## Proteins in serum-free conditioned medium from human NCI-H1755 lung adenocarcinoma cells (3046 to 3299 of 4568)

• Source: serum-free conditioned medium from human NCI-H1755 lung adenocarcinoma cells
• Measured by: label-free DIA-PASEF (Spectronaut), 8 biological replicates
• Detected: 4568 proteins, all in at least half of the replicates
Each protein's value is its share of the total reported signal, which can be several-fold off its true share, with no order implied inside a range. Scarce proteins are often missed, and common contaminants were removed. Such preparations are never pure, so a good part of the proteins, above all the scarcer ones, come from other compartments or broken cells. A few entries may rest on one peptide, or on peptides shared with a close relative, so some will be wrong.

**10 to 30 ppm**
Gene	Protein	Known location
AARSD1	Alanyl-tRNA editing protein Aarsd1	cytoplasm
ACAP2	Arf-GAP with coiled-coil, ANK repeat and PH domain-containing protein 2	cell membrane and endosome membrane
ACP6	Lysophosphatidic acid phosphatase type 6	mitochondrion
ADAP1	Arf-GAP with dual PH domain-containing protein 1	nucleus and cytoplasm
AFG3L2	Mitochondrial inner membrane m-AAA protease component AFG3L2	mitochondrion
AGT	Angiotensinogen	secreted
AKAP13	A-kinase anchor protein 13	cytoplasm and cytosol
AKAP8L	A-kinase anchor protein 8-like	nucleus and pml body
ANKFY1	Rabankyrin-5	cytoplasm and endosome membrane
ANKRD50	Ankyrin repeat domain-containing protein 50	endosome
ARFGAP3	ADP-ribosylation factor GTPase-activating protein 3	cytoplasm and Golgi
ARHGAP12	Rho GTPase-activating protein 12	
ARMC8	Armadillo repeat-containing protein 8	nucleus and cytoplasm
ARRDC1	Arrestin domain-containing protein 1	cell membrane
ATP5IF1	ATPase inhibitor, mitochondrial	mitochondrion
ATP5PF	ATP synthase peripheral stalk subunit F6, mitochondrial	mitochondrion
ATP6V0C	V-type proton ATPase 16 kDa proteolipid subunit c	cytoplasmic vesicle and clathrin-coated vesicle membrane
ATXN3	Ataxin-3	nucleus and lysosome
AUH	Methylglutaconyl-CoA hydratase, mitochondrial	mitochondrion
B4GALT4	Beta-1,4-galactosyltransferase 4	Golgi and secreted
B4GALT5	Beta-1,4-galactosyltransferase 5	Golgi
BAIAP2L1	BAR/IMD domain-containing adapter protein 2-like 1	cytoplasm and cytoskeleton
BCL9L	B-cell CLL/lymphoma 9-like protein	nucleus
BLOC1S3	Biogenesis of lysosome-related organelles complex 1 subunit 3	cytoplasm
BPNT2	Golgi-resident adenosine 3',5'-bisphosphate 3'-phosphatase	Golgi
C15orf40	UPF0235 protein C15orf40	
C9orf78	Splicing factor C9orf78	nucleus and chromosome
CALB2	Calretinin	synapse and cell projection
CASTOR1	Cytosolic arginine sensor for mTORC1 subunit 1	cytoplasm and cytosol
CCZ1B/CCZ1	Vacuolar fusion protein CCZ1 homolog B	lysosome
CD81	CD81 antigen	cell membrane and basolateral cell membrane
CDH11	Cadherin-11	cell membrane
CDH13	Cadherin-13	cell membrane and cytoplasm
CDK6	Cyclin-dependent kinase 6	cytoplasm and nucleus
CDKN2AIP	CDKN2A-interacting protein	nucleus and nucleoplasm
CHAMP1	Chromosome alignment-maintaining phosphoprotein 1	nucleus and chromosome
CHD1L	Chromodomain-helicase-DNA-binding protein 1-like	nucleus and chromosome
CHMP2B	Charged multivesicular body protein 2b	cytoplasm and cytosol
CHURC1	Protein Churchill	
COASY	Bifunctional coenzyme A synthase	cytoplasm and mitochondrion
COMP	Cartilage oligomeric matrix protein	secreted and extracellular space
COPRS	Coordinator of PRMT5 and differentiation stimulator	nucleus
CORO1A	Coronin-1A	cytoplasm and cytoskeleton
CPPED1	Serine/threonine-protein phosphatase CPPED1	cytoplasm
CRELD2	Protein disulfide isomerase CRELD2	endoplasmic reticulum
CRLF2	Cytokine receptor-like factor 2	cell membrane and secreted
CRLF3	Cytokine receptor-like factor 3	cytoplasm
CSGALNACT1	Chondroitin sulfate N-acetylgalactosaminyltransferase 1	Golgi
CSNK1A1	Casein kinase I isoform alpha	cytoplasm and cytoskeleton
CTBP2	C-terminal-binding protein 2	nucleus and synapse
CTNNBL1	Beta-catenin-like protein 1	nucleus and cytoplasm
CTTNBP2NL	CTTNBP2 N-terminal-like protein	cell projection and lamellipodium
DCUN1D5	DCN1-like protein 5	nucleus and cytoplasm
DDX27	Probable ATP-dependent RNA helicase DDX27	nucleus and nucleolus
DGUOK	Deoxyguanosine kinase, mitochondrial	mitochondrion
DHX36	ATP-dependent DNA/RNA helicase DHX36	nucleus and cytoplasm
DHX57	Putative ATP-dependent RNA helicase DHX57	
DLGAP5	Disks large-associated protein 5	nucleus and cytoplasm
DNAJB9	DnaJ homolog subfamily B member 9	endoplasmic reticulum
ECI2	Enoyl-CoA delta isomerase 2	mitochondrion and peroxisome
EFNB1	Ephrin-B1	cell membrane and membrane raft
EHD4	EH domain-containing protein 4	early endosome membrane and recycling endosome membrane
EIF1AD	Probable RNA-binding protein EIF1AD	nucleus
ELP1	Elongator complex protein 1	cytoplasm and nucleus
ELP2	Elongator complex protein 2	cytoplasm and nucleus
EML3	Echinoderm microtubule-associated protein-like 3	cytoplasm and cytoskeleton
ENO3	Beta-enolase	cytoplasm
EPS8	Epidermal growth factor receptor kinase substrate 8	cytoplasm and cell cortex
EXOC7	Exocyst complex component 7	cytoplasm and cytosol
EXOSC10	Exosome complex component 10	cytoplasm and nucleus
FAM107B	Protein FAM107B	
FAM234A	Protein FAM234A	membrane
FBXO22	F-box only protein 22	cytoplasm and nucleus
FGFR1	Fibroblast growth factor receptor 1	cell membrane and nucleus
FHOD1	FH1/FH2 domain-containing protein 1	cytoplasm and cytoskeleton
FLRT2	Leucine-rich repeat transmembrane protein FLRT2	cell membrane and endoplasmic reticulum
GABPA	GA-binding protein alpha chain	nucleus
GATD1	Glutamine amidotransferase-like class 1 domain-containing protein 1	secreted and early endosome
GCC2	GRIP and coiled-coil domain-containing protein 2	cytoplasm and Golgi
GFER	FAD-linked sulfhydryl oxidase ALR	mitochondrion and cytoplasm
GIGYF2	GRB10-interacting GYF protein 2	
GINS4	DNA replication complex GINS protein SLD5	nucleus and chromosome
GIT1	ARF GTPase-activating protein GIT1	cytoplasm and synapse
GLIPR2	Golgi-associated plant pathogenesis-related protein 1	Golgi
GPALPP1	GPALPP motifs-containing protein 1	
GPHN	Gephyrin	postsynaptic cell membrane and cell membrane
GREM1	Gremlin-1	secreted
GSTZ1	Maleylacetoacetate isomerase	cytoplasm
GTPBP4	GTP-binding protein 4	nucleus and nucleolus
GUK1	Guanylate kinase	photoreceptor inner segment and cytoplasm
H6PD	GDH/6PGL endoplasmic bifunctional protein	endoplasmic reticulum
HAL	Histidine ammonia-lyase	
HPD	4-hydroxyphenylpyruvate dioxygenase	cytoplasm and endoplasmic reticulum
HTATIP2	Protein HTATIP2	cytoplasm
IGBP1	Immunoglobulin-binding protein 1	cytoplasm
IKBKG	NF-kappa-B essential modulator	cytoplasm and nucleus
IPO11	Importin-11	cytoplasm and nucleus
IPO8	Importin-8	cytoplasm and nucleus
ISOC2	Isochorismatase domain-containing protein 2	cytoplasm and nucleus
ITGA5	Integrin alpha-5	cell membrane and cell junction
KCTD12	BTB/POZ domain-containing protein KCTD12	presynaptic cell membrane and postsynaptic cell membrane
KDM2A	Lysine-specific demethylase 2A	nucleus and nucleoplasm
KIAA1217	Sickle tail protein homolog	cytoplasm and cytoskeleton
KIF11	Kinesin-like protein KIF11	cytoplasm and cytoskeleton
KIF14	Kinesin-like protein KIF14	nucleus and cytoplasm
KIF1B	Kinesin-like protein KIF1B	cytoplasm and cytoskeleton
KIRREL1	Kin of IRRE-like protein 1	cell membrane
KLHL42	Kelch-like protein 42	cytoplasm and cytoskeleton
KRR1	KRR1 small subunit processome component homolog	nucleus and nucleolus
LAMTOR1	Ragulator complex protein LAMTOR1	lysosome and late endosome membrane
LAMTOR4	Ragulator complex protein LAMTOR4	lysosome
LAMTOR5	Ragulator complex protein LAMTOR5	lysosome and cytoplasm
LNPK	Endoplasmic reticulum junction formation protein lunapark	endoplasmic reticulum
LYN	Tyrosine-protein kinase Lyn	cell membrane and nucleus
MAP3K7	Mitogen-activated protein kinase kinase kinase 7	cytoplasm and cell membrane
MILR1	Allergin-1	cell membrane
MMP24OS	Protein MMP24OS	
MMUT	Methylmalonyl-CoA mutase, mitochondrial	mitochondrion and cytoplasm
MOV10	Helicase MOV-10	cytoplasm and p-body
MPG	DNA-3-methyladenine glycosylase	cytoplasm and mitochondrion
MPHOSPH10	U3 small nucleolar ribonucleoprotein protein MPP10	nucleus and nucleolus
MYO7B	Unconventional myosin-VIIb	cytoplasm and cytoskeleton
NADK2	NAD kinase 2, mitochondrial	mitochondrion
NCAPD2	Condensin complex subunit 1	nucleus and cytoplasm
NCBP3	Nuclear cap-binding protein subunit 3	nucleus and cytoplasm
NCOR2	Nuclear receptor corepressor 2	nucleus
NDRG3	Protein NDRG3	
NEDD4L	E3 ubiquitin-protein ligase NEDD4-like	cytoplasm and Golgi
NFKBIB	NF-kappa-B inhibitor beta	cytoplasm and nucleus
NFXL1	NF-X1-type zinc finger protein NFXL1	membrane
NIP7	60S ribosome subunit biogenesis protein NIP7 homolog	nucleus and nucleolus
NOP14	Nucleolar protein 14	nucleus and nucleolus
NSF	Vesicle-fusing ATPase	cytoplasm
NTPCR	Cancer-related nucleoside-triphosphatase	
NUDT16	U8 snoRNA-decapping enzyme	nucleus and nucleoplasm
NUF2	Kinetochore protein Nuf2	nucleus and chromosome
NUP54	Nucleoporin p54	nucleus and nuclear pore complex
NUP62	Nuclear pore glycoprotein p62	nucleus and nuclear pore complex
NUP88	Nuclear pore complex protein Nup88	nucleus and nuclear pore complex
NUSAP1	Nucleolar and spindle-associated protein 1	cytoplasm and nucleus
OGT	UDP-N-acetylglucosamine--peptide N-acetylglucosaminyltransferase 110 kDa subunit	nucleus and cytoplasm
OSBP2	Oxysterol-binding protein 2	membrane and cytoplasmic vesicle
OSBPL9	Oxysterol-binding protein-related protein 9	late endosome membrane and Golgi
PACSIN3	Protein kinase C and casein kinase substrate in neurons protein 3	cytoplasm and cell membrane
PAK4	Serine/threonine-protein kinase PAK 4	cytoplasm
PAPPA	Pappalysin-1	secreted
PARD3	Partitioning defective 3 homolog	cytoplasm and endomembrane system
PC	Pyruvate carboxylase, mitochondrial	mitochondrion
PCOLCE2	Procollagen C-endopeptidase enhancer 2	secreted
PDE4B	3',5'-cyclic-AMP phosphodiesterase 4B	cytoplasm and cell membrane
PDLIM2	PDZ and LIM domain protein 2	cytoplasm and nucleus
PDXDC1	Pyridoxal-dependent decarboxylase domain-containing protein 1	
PELP1	Proline-, glutamic acid- and leucine-rich protein 1	nucleus and nucleolus
PGLYRP2	N-acetylmuramoyl-L-alanine amidase	secreted and membrane
PHACTR4	Phosphatase and actin regulator 4	cytoplasm and cell projection
PIP4K2A	Phosphatidylinositol 5-phosphate 4-kinase type-2 alpha	cell membrane and nucleus
PIP5K1A	Phosphatidylinositol 4-phosphate 5-kinase type-1 alpha	cell membrane and cytoplasm
POLR1D	DNA-directed RNA polymerases I and III subunit RPAC2	nucleus and nucleolus
POLR3C	DNA-directed RNA polymerase III subunit RPC3	nucleus
PPIL2	RING-type E3 ubiquitin-protein ligase PPIL2	nucleus
PPP1R11	E3 ubiquitin-protein ligase PPP1R11	
PPP4R2	Serine/threonine-protein phosphatase 4 regulatory subunit 2	cytoplasm and cytoskeleton
PPP4R3A	Serine/threonine-protein phosphatase 4 regulatory subunit 3A	cytoplasm and cytoskeleton
PRIM1	DNA primase small subunit	
PRKACB	cAMP-dependent protein kinase catalytic subunit beta	cytoplasm and cell membrane
PRPF3	U4/U6 small nuclear ribonucleoprotein Prp3	nucleus
PTGES2	Prostaglandin E synthase 2	Golgi and cytoplasm
PTHLH	Parathyroid hormone-related protein	secreted and cytoplasm
PTK7	Inactive tyrosine-protein kinase 7	membrane and cell junction
PTPN13	Tyrosine-protein phosphatase non-receptor type 13	cytoplasm and cytoskeleton
PTPRN	Receptor-type tyrosine-protein phosphatase-like N	membrane and cytoplasmic vesicle
PYGO2	Pygopus homolog 2	nucleus
RAB22A	Ras-related protein Rab-22A	endosome membrane and cell membrane
RAB8A	Ras-related protein Rab-8A	cell membrane and Golgi
RANBP9	Ran-binding protein 9	cytoplasm and nucleus
RBBP6	E3 ubiquitin-protein ligase RBBP6	nucleus and nucleolus
RBCK1	RanBP-type and C3HC4-type zinc finger-containing protein 1	
RBM14	RNA-binding protein 14	nucleus and nucleolus
RBM28	RNA-binding protein 28	nucleus and nucleolus
RBM33	RNA-binding protein 33	nucleus and cytoplasm
RBM39	RNA-binding protein 39	nucleus
RBM5	RNA-binding protein 5	nucleus
RCCD1	RCC1 domain-containing protein 1	chromosome
RCN3	Reticulocalbin-3	endoplasmic reticulum
RER1	Protein RER1	Golgi
RGMB	Repulsive guidance molecule B	cell membrane and membrane raft
RIF1	Telomere-associated protein RIF1	nucleus and chromosome
RND3	Rho-related GTP-binding protein RhoE	Golgi
RNF114	E3 ubiquitin-protein ligase RNF114	cytoplasm and nucleus
RPL38	Large ribosomal subunit protein eL38	cytoplasm
RPL7L1	Ribosomal protein uL30-like	
RPS24	Small ribosomal subunit protein eS24	cytoplasm and nucleus
RTF1	RNA polymerase-associated protein RTF1 homolog	nucleus and nucleoplasm
SART3	Spliceosome associated factor 3, U4/U6 recycling protein	nucleus and nucleoplasm
SCARF2	Scavenger receptor class F member 2	membrane
SCLY	Selenocysteine lyase	cytoplasm and cytosol
SCYL1	N-terminal kinase-like protein	cytoplasm and cytoskeleton
SCYL2	SCY1-like protein 2	cytoplasmic vesicle and clathrin-coated vesicle
SEC14L2	SEC14-like protein 2	cytoplasm and nucleus
SERPINB5	Serpin B5	secreted and extracellular space
SERPINB7	Serpin B7	cytoplasm
SH3PXD2B	SH3 and PX domain-containing protein 2B	cytoplasm and cell projection
SHOC2	Leucine-rich repeat protein SHOC-2	cytoplasm and nucleus
SIL1	Nucleotide exchange factor SIL1	endoplasmic reticulum
SLC25A3	Solute carrier family 25 member 3	mitochondrion
SLC35B2	Adenosine 3'-phospho 5'-phosphosulfate transporter 1	Golgi
SMARCA1	SWI/SNF-related matrix-associated actin-dependent regulator of chromatin subfamily A member 1	nucleus and chromosome
SMARCA4	SWI/SNF-related matrix-associated actin-dependent regulator of chromatin subfamily A member 4	nucleus
SMPD2	Sphingomyelin phosphodiesterase 2	cell membrane
SMYD5	Protein-lysine N-trimethyltransferase SMYD5	cytoplasm
SPEN	Msx2-interacting protein	nucleus
SPON1	Spondin-1	secreted and extracellular space
SRPRB	Signal recognition particle receptor subunit beta	endoplasmic reticulum
ST3GAL4	CMP-N-acetylneuraminate-beta-galactosamide-alpha-2,3-sialyltransferase 4	Golgi and secreted
STX8	Syntaxin-8	membrane
SUGP1	SURP and G-patch domain-containing protein 1	nucleus
SULT1A1	Sulfotransferase 1A1	cytoplasm
SYNE2	Nesprin-2	nucleus and sarcoplasmic reticulum membrane
SYNPO	Synaptopodin	cytoplasm and cytoskeleton
TACC3	Transforming acidic coiled-coil-containing protein 3	cytoplasm and cytoskeleton
TAGLN	Transgelin	cytoplasm
TAOK1	Serine/threonine-protein kinase TAO1	cytoplasm
TBC1D13	TBC1 domain family member 13	membrane and cytoplasm
TBC1D5	TBC1 domain family member 5	endosome membrane and cytoplasmic vesicle
TDP2	Tyrosyl-DNA phosphodiesterase 2	nucleus and pml body
TIMP4	Metalloproteinase inhibitor 4	secreted
TJAP1	Tight junction-associated protein 1	Golgi and cell junction
TJP2	Tight junction protein 2	cell junction and adherens junction
TKFC	Triokinase/FMN cyclase	
TNFAIP2	Tumor necrosis factor alpha-induced protein 2	
TOMM34	Mitochondrial import receptor subunit TOM34	cytoplasm and mitochondrion
TOP2B	DNA topoisomerase 2-beta	nucleus and nucleolus
TRA2B	Transformer-2 protein homolog beta	nucleus
TRIM33	E3 ubiquitin-protein ligase TRIM33	nucleus
TRMT5	tRNA (guanine(37)-N(1))-methyltransferase	mitochondrion and nucleus
TRMT61A	tRNA (adenine(58)-N(1))-methyltransferase catalytic subunit TRMT61A	nucleus
TSR2	Pre-rRNA-processing protein TSR2 homolog	
UBE4A	Ubiquitin conjugation factor E4 A	cytoplasm
UQCC3	Ubiquinol-cytochrome-c reductase complex assembly factor 3	mitochondrion
URI1	Unconventional prefoldin RPB5 interactor 1	nucleus and cytoplasm
USP11	Ubiquitin carboxyl-terminal hydrolase 11	nucleus and cytoplasm
USP8	Ubiquitin carboxyl-terminal hydrolase 8	cytoplasm and nucleus
VDAC2	Non-selective voltage-gated ion channel VDAC2	mitochondrion and membrane
WASHC3	WASH complex subunit 3	early endosome
WDHD1	WD repeat and HMG-box DNA-binding protein 1	nucleus and nucleoplasm
WDR13	WD repeat-containing protein 13	nucleus
WNK4	Serine/threonine-protein kinase WNK4	cell junction and tight junction
WRNIP1	ATPase WRNIP1	nucleus and cytoplasm
ZDHHC5	Palmitoyltransferase ZDHHC5	cell membrane and synapse
ZFAND6	AN1-type zinc finger protein 6	cytoplasm
ZFYVE16	Zinc finger FYVE domain-containing protein 16	cytoplasm and early endosome membrane
ZMAT2	Zinc finger matrin-type protein 2	nucleus
ZMYND8	MYND-type zinc finger-containing chromatin reader ZMYND8	nucleus and chromosome
ZNF814/ZNF552	Zinc finger protein 814	